**Secretome of wild-type human THP-1 macrophages after M1 polarization with LPS and interferon-γ versus resting**

Wild-type THP-1 cells were differentiated into macrophage-like cells with PMA. They were then either left resting (M0) or stimulated for 24 h with bacterial lipopolysaccharide (LPS) and interferon-γ, the classical recipe for a pro-inflammatory M1 state. Proteins released into serum-free medium were compared between the two states.

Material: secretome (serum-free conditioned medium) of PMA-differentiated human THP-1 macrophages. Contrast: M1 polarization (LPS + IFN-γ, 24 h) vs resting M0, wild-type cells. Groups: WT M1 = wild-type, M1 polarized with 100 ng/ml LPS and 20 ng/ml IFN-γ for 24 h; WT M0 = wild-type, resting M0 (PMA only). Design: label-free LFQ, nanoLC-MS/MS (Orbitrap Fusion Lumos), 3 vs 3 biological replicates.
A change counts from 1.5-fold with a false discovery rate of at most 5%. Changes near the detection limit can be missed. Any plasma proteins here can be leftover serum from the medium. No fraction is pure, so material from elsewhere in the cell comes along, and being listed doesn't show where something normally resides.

Of 1168 proteins tested, 12 were higher and none lower in “WT M1” than in “WT M0”.

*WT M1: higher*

| symbol | factor | same direction in |
| --- | --- | --- |
| SERPING1 | 980× | 3/3 |

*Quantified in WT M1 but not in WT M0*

| symbol | replicates detected |
| --- | --- |
| CXCL9 | 3/3 |
| CXCL10 | 3/3 |
| CCL8 | 3/3 |
| TNFAIP6 | 3/3 |
| CCL2/CCL13 | 3/3 |
| GBP4 | 3/3 |
| GBP1 | 3/3 |
| C1S | 3/3 |
| MIX23 | 3/3 |
| IL6 | 3/3 |
| TSC22D1/TSC22D4/TSC22D2 | 3/3 |

The proteins that rise are hallmark products of interferon-γ and Toll-like receptor signalling. They include the chemokines CXCL9, CXCL10, CCL2 and CCL8, the guanylate-binding proteins GBP1 and GBP4, IL-6, TNFAIP6, C1s and C1 inhibitor. Most of these were not detected in resting-cell medium.